Polar metabolites and phospholipids in brown adipose tissue of sedentary female F344 rats (HILIC positive mode)

Interscapular brown adipose tissue was collected from adult female Fischer 344 rats that served as sedentary controls in an eight-week treadmill endurance training study. The controls were placed on a stationary treadmill on the same schedule as the trained animals. Tissue was extracted in an acidified water/acetonitrile/methanol mix and analysed by hydrophilic interaction chromatography with positive-mode mass spectrometry. This method detects polar metabolites such as amino acids, carnitines and choline compounds, along with phospholipids.

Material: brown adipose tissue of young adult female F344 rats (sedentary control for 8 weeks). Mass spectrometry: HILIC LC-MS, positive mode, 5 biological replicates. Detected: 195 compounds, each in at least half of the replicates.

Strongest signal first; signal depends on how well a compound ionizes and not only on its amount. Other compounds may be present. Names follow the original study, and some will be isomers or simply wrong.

rank	compound
1	Phosphocholine
2	PC 36:2
3	Leucine
4	Carnitine
5	Valine
6	Isoleucine
7	Phenylalanine
8	CAR 2:0
9	PE 38:4
10	Glycerophosphocholine
11	SM 34:1;O2
12	Betaine
13	LPC 16:0
14	Taurine
15	Choline
16	PE 36:2
17	PE 36:4
18	Asymmetric dimethylarginine or Symmetric dimethylarginine
19	Nicotinamide
20	Creatine
21	Pantothenic acid
22	LPC 18:0
23	PE 34:2
24	N-Acetylleucine
25	PE 40:6
26	SM with a 18:0 acyl chain
27	Spermidine
28	PC O-36:5
29	Histamine
30	PE P-38:5
31	PC 34:3
32	LPC 20:3
33	beta-Alanine
34	PE 38:6
35	PE P-36:5
36	Adenosine
37	PE P-38:6
38	GABA
39	CAR 4:0
40	PC 30:0
41	LPC 18:2
42	2-Aminoisobutyric acid
43	LPE 18:0
44	Cer 18:1;O2/24:1
45	SM 40:1;O2
46	Xanthosine
47	PE P-40:7
48	PE P-38:7
49	PC O-38:6
50	Inosine
51	Glutamine
52	Biotin
53	Glutathione
54	PC 32:2
55	LPE 18:1
56	LPC 20:4
57	CAR 16:0
58	SM 38:1;O2
59	Glutamic acid
60	CAR 18:0
61	PC P-38:7
62	Cer 18:1;O2/16:0
63	Anserine
64	LPC 18:1
65	LPE 20:4
66	Arginine
67	LPE 16:0
68	N-Carbamoyl-beta-alanine
69	CAR 5:0
70	Gamma-butyrobetaine
71	PE 34:0
72	SM 34:2;O2
73	CAR 18:1
74	Proline
75	Hippuric acid
76	Nicotinic acid
77	SM with a 18:1 acyl chain
78	LPC 18:3
79	CAR 14:0
80	S-Adenosylhomocysteine
81	Sphingosine
82	Proline betaine
83	CAR 18:2
84	LPE 18:2
85	CAR 4:0;OH
86	5'-Methylthioadenosine
87	Deoxycytidine
88	Cytidine
89	PC O-34:3
90	CAR 3:0
91	PE P-34:3
92	CAR 20:0
93	CAR 20:4
94	Biliverdin
95	PE P-34:2
96	Creatinine
97	1-Methylnicotinamide
98	CAR 6:0
99	PE P-36:3
100	Deoxyadenosine
101	LPC 22:6
102	Tryptophan
103	Sphinganine
104	C-Glycosyltryptophan
105	LPE 22:6
106	LPE 20:0
107	Trigonelline
108	Alanine
109	PC 34:4
110	Xanthine
111	Citrulline
112	Histidine
113	CAR 14:1
114	Linoleoyl ethanolamide
115	Serotonin
116	Thiamine
117	N6,N6-Dimethyllysine
118	LPC 16:1
119	CAR 12:0
120	Threonine
121	Guanosine
122	5-Methylcytidine
123	N1-Acetylspermidine
124	PS P-36:2
125	Methionine
126	Urocanic acid
127	N6,N6,N6-Trimethyllysine
128	Ribothymidine
129	CAR 16:0;OH
130	Phosphoethanolamine
131	Tyrosine
132	LPE 18:3
133	CAR 3:0;DC
134	Asparagine
135	CAR 10:0
136	CAR 18:1;OH
137	CAR 14:2
138	S-Adenosylmethionine
139	LPC 22:5
140	5-Methylcytosine
141	CAR DC 3:0;Me
142	LPC 14:0
143	N4-Acetylcytidine
144	LPC 20:5
145	PS P-36:3
146	Aspartic acid
147	CAR 8:0
148	CAR 12:1
149	DG 34:1
150	Hypotaurine
151	3-Methylhistidine
152	Glycine
153	LPC P-16:1
154	Hydroxyproline
155	4-Guanidinobutanoic acid
156	LPC P-18:1
157	SM with a 14:0 acyl chain
158	LPC 20:1
159	Uric acid
160	Serine
161	Putrescine
162	3-Guanidinopropionic acid
163	Dimethylglycine
164	N-Acetylornithine
165	Imidazolepropionic acid
166	Acetylcholine
167	N1-Methyl-2-pyridone-5-carboxamide
168	1-Methyladenosine
169	Glycocholic acid
170	Kynurenic acid
171	Imidazoleacetic acid
172	Arachidoyl ethanolamide
173	1-Methylhistamine
174	NMMA
175	Pipecolic acid
176	CAR 7:0
177	Allantoin
178	S-Methylcysteine S-oxide
179	Lysine
180	CAR 5:1
181	N-Acetylhistamine
182	LPC 22:4
183	N-Lauroylglycine
184	4-Pyridoxic acid
185	Guanidoacetic acid
186	7-Methylguanine
187	Ornithine
188	N-Acetylaspartic acid
189	Homoarginine
190	CAR 10:2
191	Phenylacetylglycine
192	N6-Methyllysine
193	Methylguanidine
194	N-Acetylputrescine
195	N-Methylproline

Free carnitine and acetylcarnitine (CAR 2:0) rank near the top, in line with the high capacity for fatty acid oxidation in brown fat, and a series of longer acylcarnitines is also detected. Choline-containing compounds are prominent, including phosphocholine, glycerophosphocholine, choline and phosphatidylcholines such as PC 36:2. The neutral triglycerides that fill brown adipocytes are largely outside the coverage of this method.